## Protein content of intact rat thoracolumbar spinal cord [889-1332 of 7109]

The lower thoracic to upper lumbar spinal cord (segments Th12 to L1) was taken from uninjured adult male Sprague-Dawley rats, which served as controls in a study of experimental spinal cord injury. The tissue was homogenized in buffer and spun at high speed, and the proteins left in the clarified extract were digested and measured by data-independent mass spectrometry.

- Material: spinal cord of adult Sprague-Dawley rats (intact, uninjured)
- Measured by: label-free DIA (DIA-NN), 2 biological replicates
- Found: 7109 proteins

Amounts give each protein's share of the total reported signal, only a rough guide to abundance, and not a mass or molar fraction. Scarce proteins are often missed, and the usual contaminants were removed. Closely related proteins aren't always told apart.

| gene name | share (ppm) | detected in |
| --- | --- | --- |
| Actr3 | 210 | 2/2 |
| Sez6l2 | 210 | 2/2 |
| Rala | 210 | 2/2 |
| Erc1 | 210 | 2/2 |
| Hdlbp | 210 | 2/2 |
| P56571 | 210 | 2/2 |
| Ndufa13 | 210 | 2/2 |
| Eno3 | 210 | 2/2 |
| Fdps | 210 | 2/2 |
| Plcb1 | 210 | 2/2 |
| Pfkp | 210 | 2/2 |
| Fermt2 | 210 | 2/2 |
| Slc27a1 | 210 | 2/2 |
| Cox7a2l | 210 | 2/2 |
| Ndufv1 | 210 | 2/2 |
| Il1rap | 210 | 2/2 |
| Smc3 | 210 | 2/2 |
| Calr | 210 | 2/2 |
| Ngp | 210 | 2/2 |
| Sh3bgrl3 | 210 | 2/2 |
| Stoml2 | 210 | 2/2 |
| Plxnb1 | 210 | 2/2 |
| Rab2a | 210 | 2/2 |
| Mrpl41 | 210 | 2/2 |
| Napb | 210 | 2/2 |
| Ankrd50 | 210 | 2/2 |
| Serpina3l | 200 | 2/2 |
| Ngb | 200 | 2/2 |
| Hs1bp3 | 200 | 2/2 |
| Adap1 | 200 | 2/2 |
| Nsfl1c | 200 | 2/2 |
| Mapk3 | 200 | 2/2 |
| Fgfr1op2 | 200 | 2/2 |
| Cndp2 | 200 | 2/2 |
| Mtcl3 | 200 | 2/2 |
| Tanc1 | 200 | 2/2 |
| Eif4g1 | 200 | 2/2 |
| Etfb | 200 | 2/2 |
| Hpx | 200 | 2/2 |
| Apoe | 200 | 2/2 |
| Mug1 | 200 | 2/2 |
| Nes | 200 | 2/2 |
| Mgll | 200 | 2/2 |
| Myo1e | 200 | 2/2 |
| Yars1 | 200 | 2/2 |
| Rmdn3 | 200 | 2/2 |
| Serpina1 | 200 | 2/2 |
| Cstb | 200 | 2/2 |
| Cyfip1 | 200 | 2/2 |
| Akr7a3 | 200 | 2/2 |
| Hmgcs1 | 200 | 2/2 |
| Btbd8 | 200 | 2/2 |
| Mpc2 | 200 | 2/2 |
| Phka1 | 200 | 2/2 |
| Stmn3 | 200 | 2/2 |
| Hmbs | 200 | 2/2 |
| Rab1b | 200 | 2/2 |
| Acyp2 | 200 | 2/2 |
| Smug1 | 200 | 2/2 |
| Atxn2l | 200 | 2/2 |
| Ppm1k | 200 | 2/2 |
| Gnas | 200 | 2/2 |
| Sumo3 | 200 | 2/2 |
| Zfp638 | 200 | 2/2 |
| Psmd11 | 200 | 2/2 |
| Omg | 200 | 2/2 |
| Wars1 | 200 | 2/2 |
| Mmaa | 200 | 2/2 |
| Srsf4 | 200 | 2/2 |
| Surf1 | 200 | 2/2 |
| Actn4 | 200 | 2/2 |
| Clasp2 | 200 | 2/2 |
| Snapin | 200 | 2/2 |
| Mrpl11 | 200 | 2/2 |
| Cct3 | 200 | 2/2 |
| C19h1orf198 | 200 | 2/2 |
| Usp9x | 200 | 2/2 |
| Hdac6 | 200 | 2/2 |
| Sv2c | 200 | 2/2 |
| Ano10 | 200 | 2/2 |
| Ndufb5 | 200 | 2/2 |
| Sorbs2 | 200 | 2/2 |
| Glod4 | 190 | 2/2 |
| Capza2 | 190 | 2/2 |
| Ndufs3 | 190 | 2/2 |
| Cct5 | 190 | 2/2 |
| Map4 | 190 | 2/2 |
| Snx30 | 190 | 2/2 |
| Pgs1 | 190 | 2/2 |
| Impa1 | 190 | 2/2 |
| Mob4 | 190 | 2/2 |
| Tjp2 | 190 | 2/2 |
| Uqcrq | 190 | 2/2 |
| Ndufb9 | 190 | 2/2 |
| Stom | 190 | 2/2 |
| Rplp2 | 190 | 2/2 |
| Ap2b1 | 190 | 2/2 |
| Pura | 190 | 2/2 |
| Ndufb8 | 190 | 2/2 |
| Vamp1 | 190 | 2/2 |
| Hoga1 | 190 | 2/2 |
| Rock2 | 190 | 2/2 |
| Inpp5f | 190 | 2/2 |
| Xxylt1 | 190 | 2/2 |
| Bcat1 | 190 | 2/2 |
| Ndufaf2 | 190 | 2/2 |
| Park7 | 190 | 2/2 |
| Srsf1 | 190 | 2/2 |
| Vps51 | 190 | 2/2 |
| Igsf8 | 190 | 2/2 |
| Atp2a2 | 190 | 2/2 |
| Rph3a | 190 | 2/2 |
| Ppid | 190 | 2/2 |
| Tnfrsf21 | 190 | 2/2 |
| A2m | 190 | 2/2 |
| Nlgn2 | 190 | 2/2 |
| Gls | 190 | 2/2 |
| Raf1 | 190 | 2/2 |
| Sec23ip | 190 | 2/2 |
| Pgd | 190 | 2/2 |
| Nap1l4 | 190 | 2/2 |
| Samm50 | 190 | 2/2 |
| Csnk2a1 | 190 | 2/2 |
| Tagln | 190 | 2/2 |
| Fscn1 | 190 | 2/2 |
| Erbin | 190 | 2/2 |
| Aaas | 190 | 2/2 |
| Gnai2 | 190 | 2/2 |
| Rbm26 | 190 | 2/2 |
| Pycr2 | 190 | 2/2 |
| Cadm3 | 190 | 2/2 |
| Gria2 | 190 | 2/2 |
| Rlc-a | 190 | 2/2 |
| Scn1a | 190 | 2/2 |
| Timm44 | 190 | 2/2 |
| Rlbp1 | 190 | 2/2 |
| Npy | 190 | 2/2 |
| Sik3 | 190 | 2/2 |
| Unc13a | 190 | 2/2 |
| Isyna1 | 190 | 2/2 |
| Prxl2b | 190 | 2/2 |
| Clcn7 | 190 | 2/2 |
| Acad10 | 190 | 2/2 |
| Mark2 | 190 | 2/2 |
| Ptges3 | 190 | 2/2 |
| Cdc42bpa | 190 | 2/2 |
| Pck2 | 190 | 2/2 |
| Ehd3 | 190 | 2/2 |
| Mrpl42 | 190 | 2/2 |
| Exoc1 | 180 | 2/2 |
| Slc6a5 | 180 | 2/2 |
| Clip2 | 180 | 2/2 |
| Pnma8b | 180 | 2/2 |
| Rpl27a | 180 | 2/2 |
| Acad8 | 180 | 2/2 |
| Snap91 | 180 | 2/2 |
| S100a10 | 180 | 2/2 |
| Nudt3 | 180 | 2/2 |
| Nedd8 | 180 | 2/2 |
| Pals1 | 180 | 2/2 |
| Hspb8 | 180 | 2/2 |
| Capn2 | 180 | 2/2 |
| Tbc1d19 | 180 | 2/2 |
| Psma4 | 180 | 2/2 |
| Mthfd1 | 180 | 2/2 |
| Micall1 | 180 | 2/2 |
| Ranbp1 | 180 | 2/2 |
| Ctnnd1 | 180 | 2/2 |
| Tcerg1 | 180 | 2/2 |
| C3 | 180 | 2/2 |
| Gba2 | 180 | 2/2 |
| Pygl | 180 | 2/2 |
| Ptpmt1 | 180 | 2/2 |
| Lin7c | 180 | 2/2 |
| Etfa | 180 | 2/2 |
| Kpnb1 | 180 | 2/2 |
| Mtdh | 180 | 2/2 |
| Gmfb | 180 | 2/2 |
| Rpl13 | 180 | 2/2 |
| Cat | 180 | 2/2 |
| Nudc | 180 | 2/2 |
| Mrps25 | 180 | 2/2 |
| Msra | 180 | 2/2 |
| Hprt1 | 180 | 2/2 |
| Ermn | 180 | 2/2 |
| Sv2a | 180 | 2/2 |
| Osbpl7 | 180 | 2/2 |
| Kars1 | 180 | 2/2 |
| Kif1a | 180 | 2/2 |
| Nudcd1 | 180 | 2/2 |
| Uba5 | 180 | 2/2 |
| Plpp4 | 180 | 2/2 |
| Aifm1 | 180 | 2/2 |
| Cd2ap | 180 | 2/2 |
| Inpp1 | 180 | 2/2 |
| Tbrg4 | 180 | 2/2 |
| Cst3 | 180 | 2/2 |
| Pi4ka | 180 | 2/2 |
| Phb2 | 180 | 2/2 |
| Acy1a | 180 | 2/2 |
| Myh7 | 180 | 1/2 |
| Eef1akmt1 | 180 | 2/2 |
| Aldh5a1 | 180 | 2/2 |
| Hnrnpk | 180 | 2/2 |
| Erc2 | 180 | 2/2 |
| Inf2 | 180 | 2/2 |
| Sccpdh | 180 | 2/2 |
| Cbs | 180 | 2/2 |
| Calb1 | 180 | 2/2 |
| Mtmr6 | 180 | 2/2 |
| Atp6v0d1 | 180 | 2/2 |
| Faf1 | 180 | 2/2 |
| Rida | 180 | 2/2 |
| Trappc2 | 180 | 1/2 |
| Pdcd6ip | 180 | 2/2 |
| Crybg3 | 170 | 2/2 |
| Bcan | 170 | 2/2 |
| Phkg2 | 170 | 2/2 |
| Atic | 170 | 2/2 |
| Amph | 170 | 2/2 |
| Mpp3 | 170 | 2/2 |
| Hectd4 | 170 | 2/2 |
| Slc3a2 | 170 | 2/2 |
| Ugp2 | 170 | 2/2 |
| Rhot2 | 170 | 2/2 |
| Ctnnal1 | 170 | 2/2 |
| Atp6v1g2 | 170 | 2/2 |
| Cops6 | 170 | 2/2 |
| Uba1 | 170 | 2/2 |
| Scamp5 | 170 | 2/2 |
| Desi1 | 170 | 2/2 |
| Eif4a3 | 170 | 2/2 |
| Usp24 | 170 | 2/2 |
| Stag2 | 170 | 2/2 |
| Elob | 170 | 2/2 |
| Hspg2 | 170 | 2/2 |
| Itm2b | 170 | 2/2 |
| Rab7a | 170 | 2/2 |
| Parp1 | 170 | 2/2 |
| Map1lc3a | 170 | 2/2 |
| F2 | 170 | 2/2 |
| Ablim1 | 170 | 2/2 |
| Slc12a5 | 170 | 2/2 |
| Avil | 170 | 2/2 |
| Dnajc2 | 170 | 2/2 |
| Slc12a2 | 170 | 2/2 |
| Asl | 170 | 2/2 |
| Abcf3 | 170 | 2/2 |
| Gsto1 | 170 | 2/2 |
| Ppp1cb | 170 | 2/2 |
| Vps50 | 170 | 2/2 |
| Acat2 | 170 | 2/2 |
| Eif5b | 170 | 2/2 |
| Ppp2r5d | 170 | 2/2 |
| Atp6v1c1 | 170 | 2/2 |
| Aldh9a1 | 170 | 2/2 |
| Cmpk1 | 170 | 2/2 |
| Eps8 | 170 | 2/2 |
| Prkacb | 170 | 2/2 |
| Vps53 | 170 | 2/2 |
| Fhl1 | 170 | 2/2 |
| Ank3 | 170 | 2/2 |
| Efl1 | 170 | 2/2 |
| Tom1l2 | 170 | 2/2 |
| Ilf2 | 170 | 2/2 |
| Vps26b | 170 | 2/2 |
| Pgm1 | 170 | 2/2 |
| Impdh2 | 170 | 2/2 |
| Septin6 | 170 | 2/2 |
| Tpmt | 170 | 2/2 |
| Pccb | 170 | 2/2 |
| Paip1 | 170 | 2/2 |
| Ipo5 | 170 | 2/2 |
| Pcyox1 | 170 | 2/2 |
| Bsg | 170 | 2/2 |
| Tfrc | 170 | 2/2 |
| Sf3b2 | 170 | 2/2 |
| Fgl2 | 170 | 2/2 |
| Ccar1 | 170 | 2/2 |
| Cntn2 | 170 | 2/2 |
| Golga2 | 170 | 2/2 |
| Cpt2 | 170 | 2/2 |
| Nmt1 | 170 | 2/2 |
| Clip1 | 170 | 2/2 |
| Gsn | 170 | 2/2 |
| Bcr | 160 | 2/2 |
| Usp7 | 160 | 2/2 |
| Psmd1 | 160 | 2/2 |
| Igg-2a | 160 | 2/2 |
| Api5 | 160 | 2/2 |
| Myo5a | 160 | 2/2 |
| Rpl7 | 160 | 2/2 |
| Eif3m | 160 | 2/2 |
| Rb1cc1 | 160 | 2/2 |
| Gnai1 | 160 | 2/2 |
| Manf | 160 | 2/2 |
| Sh3kbp1 | 160 | 2/2 |
| Agap3 | 160 | 2/2 |
| Rufy1 | 160 | 2/2 |
| Pakap | 160 | 2/2 |
| Aprt | 160 | 2/2 |
| Slc22a17 | 160 | 2/2 |
| Metap1 | 160 | 2/2 |
| Fmn2 | 160 | 2/2 |
| Flnb | 160 | 2/2 |
| Sms | 160 | 2/2 |
| Gspt1 | 160 | 2/2 |
| Prph | 160 | 2/2 |
| Pdcd6 | 160 | 2/2 |
| Cyrib | 160 | 2/2 |
| Ppp1r7 | 160 | 2/2 |
| Zmat2 | 160 | 2/2 |
| Mapre3 | 160 | 2/2 |
| Nploc4 | 160 | 2/2 |
| Pkn2 | 160 | 2/2 |
| Rps3 | 160 | 2/2 |
| Ctnna2 | 160 | 2/2 |
| Rpl9 | 160 | 2/2 |
| Clic4 | 160 | 2/2 |
| Hars1 | 160 | 2/2 |
| Hnrnpa3 | 160 | 2/2 |
| Necap1 | 160 | 2/2 |
| Grm4 | 160 | 2/2 |
| Shb | 160 | 2/2 |
| Nap1l5 | 160 | 2/2 |
| Hepacam | 160 | 2/2 |
| Rtkn | 160 | 2/2 |
| Patj | 160 | 2/2 |
| Ap3s1 | 160 | 2/2 |
| Kpna6 | 160 | 2/2 |
| Skic2 | 160 | 2/2 |
| Ccdc6 | 160 | 2/2 |
| Plekhf1 | 160 | 2/2 |
| Septin11 | 160 | 2/2 |
| Wdfy1 | 160 | 2/2 |
| Ppp1r9b | 160 | 2/2 |
| Enoph1 | 160 | 2/2 |
| Psd2 | 160 | 2/2 |
| Esd | 160 | 2/2 |
| Aif1 | 160 | 2/2 |
| Gtf2i | 160 | 2/2 |
| Exoc6b | 160 | 2/2 |
| Kif2a | 160 | 2/2 |
| L1cam | 160 | 2/2 |
| Sgip1 | 160 | 2/2 |
| Ufl1 | 160 | 2/2 |
| Dock7 | 160 | 2/2 |
| Ugt8 | 160 | 2/2 |
| Zwint | 160 | 2/2 |
| Nufip2 | 160 | 2/2 |
| Tomm70 | 160 | 2/2 |
| Timm50 | 160 | 2/2 |
| H1-0 | 160 | 2/2 |
| Oxct1 | 160 | 2/2 |
| Eloc | 160 | 2/2 |
| Agk | 160 | 2/2 |
| Ppp1r3g | 160 | 2/2 |
| Nampt | 160 | 2/2 |
| Cald1 | 150 | 2/2 |
| Mat2b | 150 | 2/2 |
| Plxna4 | 150 | 2/2 |
| Plxnb2 | 150 | 2/2 |
| Kif21b | 150 | 2/2 |
| Kti12 | 150 | 2/2 |
| Rnpep | 150 | 2/2 |
| Slc6a9 | 150 | 2/2 |
| Usp5 | 150 | 2/2 |
| Akap1 | 150 | 2/2 |
| Myo9a | 150 | 2/2 |
| Ak2 | 150 | 2/2 |
| Aldh16a1 | 150 | 2/2 |
| Trappc10 | 150 | 2/2 |
| Heatr5b | 150 | 2/2 |
| Mvp | 150 | 2/2 |
| Lztfl1 | 150 | 2/2 |
| Nnt | 150 | 2/2 |
| Efhd2 | 150 | 2/2 |
| Luzp2 | 150 | 2/2 |
| Palm3 | 150 | 2/2 |
| Pdlim4 | 150 | 2/2 |
| Camk2g | 150 | 2/2 |
| Cpt1a | 150 | 2/2 |
| Rgs7 | 150 | 2/2 |
| Ptges2 | 150 | 2/2 |
| Dip2b | 150 | 2/2 |
| Myl9 | 150 | 2/2 |
| Pip5k1c | 150 | 2/2 |
| Gga1 | 150 | 2/2 |
| Coro7 | 150 | 2/2 |
| Maob | 150 | 2/2 |
| Actn1 | 150 | 2/2 |
| Katnb1 | 150 | 2/2 |
| Tcp1 | 150 | 2/2 |
| Itih3 | 150 | 2/2 |
| Ptgr3 | 150 | 2/2 |
| Nfs1 | 150 | 2/2 |
| Cybc1 | 150 | 2/2 |
| Capns1 | 150 | 2/2 |
| Ap1m1 | 150 | 2/2 |
| Aspa | 150 | 2/2 |
| Ripor1 | 150 | 2/2 |
| Armc1 | 150 | 2/2 |
| Hook3 | 150 | 2/2 |
| Ndufb7 | 150 | 2/2 |
| Lpp | 150 | 2/2 |
| Oscp1 | 150 | 2/2 |
| Ccdc25 | 150 | 2/2 |
| Rnf126 | 150 | 2/2 |
| Phykpl | 150 | 2/2 |
| Eif3d | 150 | 2/2 |
| Chid1 | 150 | 2/2 |
| Stxbp5 | 150 | 2/2 |
| Spcs2 | 150 | 2/2 |
| Mri1 | 150 | 2/2 |
| Txndc5 | 150 | 2/2 |
| Wdr13 | 150 | 2/2 |
| Ndufs5 | 150 | 2/2 |
| Sfxn1 | 150 | 2/2 |
| Hgs | 150 | 2/2 |
| Cbl | 150 | 2/2 |
| Arpc1a | 150 | 2/2 |
| Fam98c | 150 | 2/2 |
| Elmod2 | 150 | 2/2 |
| Pcp4l1 | 150 | 2/2 |
| Cplx2 | 150 | 2/2 |
| Atp2c1 | 150 | 2/2 |
| Lman2l | 150 | 2/2 |
| Snx2 | 150 | 2/2 |
| Mpp2 | 150 | 2/2 |
| Syngr1 | 150 | 2/2 |
| Cpne4 | 150 | 2/2 |
| Cep170 | 150 | 2/2 |
| Epb41l1 | 150 | 2/2 |
| Stxbp6 | 150 | 2/2 |
| Rars1 | 150 | 2/2 |
| Map7d2 | 150 | 2/2 |
| Pabpc4 | 150 | 2/2 |
| Btf3l4 | 150 | 2/2 |
| Clcn3 | 150 | 2/2 |
| Atp8a1 | 150 | 2/2 |
| Snrnp200 | 150 | 2/2 |
| Adprh | 150 | 2/2 |
| Plgrkt | 140 | 2/2 |
| Susd2 | 140 | 2/2 |